**Sus scrofa ABHD14B, Putative protein-lysine deacylase ABHD14B [A0A287A5T1]**

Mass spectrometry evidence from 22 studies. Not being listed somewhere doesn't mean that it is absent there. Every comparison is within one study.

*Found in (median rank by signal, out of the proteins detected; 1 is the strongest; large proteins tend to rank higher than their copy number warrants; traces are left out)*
  pancreas | rank 270 of 6500 (2 studies, 150 to 390)
  liver | rank 160 of 1900 (1 study)
  lung | rank 160 of 920 (1 study)
  pituitary gland | rank 510 of 6400 (1 study)
  lung | rank 440 of 4200 (2 studies, 350 to 520)
  fermented sausage (Sus scrofa with Lactococcus lactis) | rank 380 of 1900 (1 study)
  artery | rank 410 of 2100 (1 study)
  lung upper lobe | rank 500 of 2900 (1 study)
  lung lower lobe | rank 540 of 3200 (1 study)
  heart | rank 700 of 2400 (1 study)
  airway leukocytes | rank 770 of 2400 (1 study)
  pancreatic ductal organoids | rank 1900 of 8300 (1 study)
  cerebral cortex | rank 1400 of 4600 (1 study)
  caudate nucleus | rank 1500 of 5100 (1 study)
  skeletal muscle | rank 1300 of 3000 (1 study)
  heart left ventricle | rank 880 of 1300 (1 study)
  longissimus dorsi muscle | rank 2000 of 5100 (1 study)
  granulosa cells | rank 1600 of 3100 (1 study)
  anterior pituitary cells | rank 3900 of 6400 (1 study)

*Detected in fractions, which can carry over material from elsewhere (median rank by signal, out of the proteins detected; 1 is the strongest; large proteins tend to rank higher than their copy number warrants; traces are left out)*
  artery, decellularized extracellular matrix | rank 130 of 2400 (1 study)
  liver, cytosol | rank 120 of 1300 (1 study)
  kidney, cytosol | rank 320 of 1600 (1 study)
  seminal plasma, extracellular vesicles | rank 360 of 1700 (2 studies, 200 to 510)

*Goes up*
  cytosolic fraction of kidney from weaned piglets | antioxidant supplementation vs none, both on mycotoxin-contaminated diet | 1.9-fold (n=4)

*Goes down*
  jejunum of 7-day-old piglets | PEDV infection vs uninfected control | 1.7-fold (n=7)